Title: DUF1330 domain-containing protein (BP2387), Bordetella pertussis [Q7VW78]

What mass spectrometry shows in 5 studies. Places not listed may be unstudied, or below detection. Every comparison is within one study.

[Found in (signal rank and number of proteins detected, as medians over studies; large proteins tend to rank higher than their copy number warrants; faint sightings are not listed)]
- cultured cells [rank 630 of 1500 (3 studies, 520 to 730)]

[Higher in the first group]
- iron-depleted vs iron-replete medium, wild type — Bordetella pertussis Tohama I cultured in Steiner-Scholte medium — quantified only in WT iron-depleted (n=4)
- iron-depleted vs iron-replete medium, hfq mutant — Bordetella pertussis Tohama I cultured in Steiner-Scholte medium — quantified only in hfq mutant iron-depleted (n=4)
- 18 h 45 min vs 12 h of batch culture — Bordetella pertussis Tohama I cells from batch bioreactor cultures in chemically defined Stainer-Scholte-derived medium — 1.5-fold (n=3)
- 50 mM MgSO4 modulating conditions vs non-modulating conditions, in wild type — Bordetella pertussis Tohama I cells grown in Stainer-Scholte medium — 3.6-fold (n=5)